Sus scrofa Cofilin-1 (CFL1) [P10668]

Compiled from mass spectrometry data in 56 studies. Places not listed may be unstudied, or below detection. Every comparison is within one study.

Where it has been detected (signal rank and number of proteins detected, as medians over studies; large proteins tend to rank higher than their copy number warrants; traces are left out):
  lung — rank 15 of 4600 (1 study)
  muscle satellite cells — rank 15 of 2700 (1 study)
  monocyte-derived macrophages (Sus scrofa with Suid alphaherpesvirus 1) — rank 5 of 200 (1 study)
  pancreatic ductal organoids — rank 36 of 8300 (1 study)
  cerebral cortex — rank 30 of 4600 (1 study)
  caudate nucleus — rank 36 of 5100 (1 study)
  jejunum — rank 20 of 1300 (1 study)
  ileum — rank 33 of 3300 (1 study)
  jejunum (Sus scrofa domesticus with Porcine epidemic diarrhea virus) — rank 21 of 1300 (1 study)
  monocyte-derived macrophages (Sus scrofa with African swine fever virus) — rank 10 of 270 (1 study)
  airway leukocytes — rank 37 of 2400 (1 study)
  WSL cells — rank 44 of 3300 (2 studies, 34 to 55)
  IPEC-J2 cells (Sus scrofa with Salmonella enterica) — rank 36 of 2100 (1 study)
  duodenum — rank 51 of 3500 (1 study)
  IPEC-J2 cells — rank 43 of 2000 (1 study)
  jejunum — rank 58 of 3500 (1 study)
  lung lower lobe — rank 56 of 3200 (1 study)
  longissimus dorsi muscle — rank 73 of 5100 (1 study)
  lung — rank 70 of 4200 (2 studies, 61 to 78)
  lung upper lobe — rank 58 of 2900 (1 study)
  pituitary gland — rank 90 of 6400 (1 study)
  distal colon — rank 64 of 3200 (1 study)
  endometrium — rank 85 of 5100 (1 study)
  stomach pylorus — rank 68 of 3000 (1 study)
  proximal colon — rank 75 of 3500 (1 study)
  artery — rank 76 of 2100 (1 study)
  adenohypophysis — rank 89 of 2600 (1 study)
  anterior pituitary cells — rank 140 of 6400 (1 study)
  pancreas — rank 150 of 6500 (2 studies, 99 to 190)
  granulosa cells — rank 140 of 3700 (2 studies, 140 to 150)
  retina — rank 60 of 610 (3 studies, 26 to 64)
  cecum — rank 180 of 3500 (1 study)
  peripheral blood mononuclear cells — rank 170 of 2800 (1 study)
  breast — rank 160 of 2200 (1 study)
  liver — rank 230 of 3700 (2 studies, 140 to 320)
  small intestine submucosa — rank 150 of 1300 (1 study)
  maxillary alveolar bone — rank 85 of 430 (1 study)
  mandibular alveolar bone — rank 95 of 400 (1 study)
  monocyte-derived macrophages — rank 81 of 270 (2 studies, 5 to 160)
  liver — rank 200 of 1500 (1 study)
  articular cartilage — rank 120 of 520 (1 study)
  skeletal muscle — rank 230 of 1800 (4 studies, 150 to 400)
  blood plasma — rank 180 of 1000 (1 study)
  heart left ventricle — rank 300 of 2400 (2 studies, 290 to 310)
  glomerulus — rank 230 of 1400 (1 study)
  kidney — rank 360 of 3300 (1 study)
  vocal fold — rank 250 of 1600 (1 study)
  WSL-R cells — rank 130 of 390 (1 study)
  skeletal muscle (thigh) — rank 290 of 1700 (1 study)
  right atrium — rank 530 of 5200 (1 study)
  skeletal muscle (upper arm) — rank 300 of 1600 (1 study)
  left atrium — rank 660 of 5200 (1 study)
  heart — rank 370 of 1400 (1 study)
  triceps brachii muscle — rank 310 of 950 (1 study)
  biceps femoris muscle — rank 320 of 910 (1 study)
  heart — rank 450 of 1700 (3 studies, 190 to 1100)
  bladder urothelium — rank 250 of 490 (1 study)
  left ventricle — rank 790 of 5000 (1 study)
  right ventricle — rank 850 of 5000 (1 study)
  sperm — rank 510 of 1800 (1 study)
  fermented sausage (Sus scrofa with Lactococcus lactis) — rank 1300 of 1900 (1 study)

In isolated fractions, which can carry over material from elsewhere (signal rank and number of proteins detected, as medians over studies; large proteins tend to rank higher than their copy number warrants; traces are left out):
  seminal plasma, extracellular vesicles — rank 42 of 1500 (4 studies, 14 to 73)
  kidney, cytosol — rank 48 of 1600 (1 study)
  artery, decellularized extracellular matrix — rank 69 of 2400 (1 study)
  stomach, extracellular matrix — rank 81 of 560 (1 study)
  small intestine, decellularized extracellular matrix — rank 65 of 320 (1 study)
  liver, cytosol — rank 140 of 1300 (1 study)
  gastric parietal cells, stimulation-associated vesicles — rank 220 of 2400 (1 study)
  small intestine, extracellular matrix — rank 130 of 700 (1 study)
  stomach, decellularized extracellular matrix — rank 89 of 310 (1 study)
  blood serum, depleted of abundant proteins — rank 100 of 390 (1 study)
  gastric parietal cells, tubulovesicles — rank 280 of 2400 (1 study)
  liver, microsomes — rank 240 of 1600 (1 study)
  liver, microsomes — rank 290 of 1800 (1 study)
  breast, decellularized extracellular matrix — rank 340 of 1300 (1 study)

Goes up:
  DMD exon 52 deletion vs wild type, younger than 1 week — skeletal muscle of domestic pigs — 2.2× (n=4)
  DMD exon 52 deletion vs wild type, 4 months old — skeletal muscle of domestic pigs — 2.8× (n=4)

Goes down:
  6 months vs 0 months old, large-body Lijiang pigs — longissimus dorsi muscle of large-body Lijiang pigs — 1.7× (n=3)
  6 months vs 0 months old, small-body Lijiang pigs — longissimus dorsi muscle of small-body Lijiang pigs — 1.5× (n=3)